Title: Arabidopsis thaliana SBT1.2 Subtilisin-like protease SBT1.2 [O64495]

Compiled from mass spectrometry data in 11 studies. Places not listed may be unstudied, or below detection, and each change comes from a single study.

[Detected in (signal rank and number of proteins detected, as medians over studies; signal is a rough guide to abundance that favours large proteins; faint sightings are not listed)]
  shoot — no. 2500 of 3700 (1 study)
  seedling — no. 4000 of 6800 (1 study)
  whole plant — no. 5100 of 10000 (1 study)

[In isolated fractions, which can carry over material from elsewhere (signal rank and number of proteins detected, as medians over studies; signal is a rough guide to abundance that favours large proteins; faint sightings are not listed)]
  leaf, cell wall — no. 79 of 2300 (1 study)
  leaf nuclei, nuclear extract — no. 320 of 1600 (1 study)
  rosette, apoplast — no. 240 of 820 (1 study)

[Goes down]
  cold acclimation vs non-acclimated — apoplastic cell wall-associated proteins extracted with CaCl2 from rosettes of Arabidopsis thaliana accession Col-0 — 2.6-fold (n=4)
  Cvi-0 vs Col-0, imbibed seeds, polysomal fraction — seeds of Arabidopsis thaliana accession Cvi-0 vs seeds of Arabidopsis thaliana accession Col-0 — 2.3-fold (n=3)
  150 mM NaCl for 2 days vs untreated, in Col-0 — seedlings of Arabidopsis thaliana Col-0 — quantified only in Col-0 control (n=3)
  nitrogen starvation vs control with nitrogen — Arabidopsis thaliana Col-0 plants — 25-fold (n=4)
  nitrogen starvation vs control with nitrogen, in atg5 knockout — Arabidopsis thaliana plants — 5.2-fold (n=4)
  nitrogen starvation vs control with nitrogen, in atg7 knockout — Arabidopsis thaliana plants — quantified only in atg7 control (n=4)
  nitrogen starvation vs control with nitrogen, in atg8 nine-gene mutant — Arabidopsis thaliana plants — quantified only in atg8 control (n=4)

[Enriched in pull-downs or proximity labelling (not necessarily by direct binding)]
  SPL-GFP anti-GFP pull-down vs input — anti-GFP pull-downs from nuclear extracts of induced inflorescences of Arabidopsis thaliana pSPL:SPL-GFP pAP1:AP1-GR ap1 cal plants at 9 days after induction vs nuclear extracts of induced inflorescences of Arabidopsis thaliana pSPL:SPL-GFP pAP1:AP1-GR ap1 cal plants at 9 days after induction — 11-fold (n=4)
  pri-miR159a stem-loop RNA pull-down vs empty beads — streptavidin bead pull-downs of nucleoplasmic extracts from aerial parts of 14-day-old Arabidopsis thaliana Col-0 plants — 2.3-fold (n=4)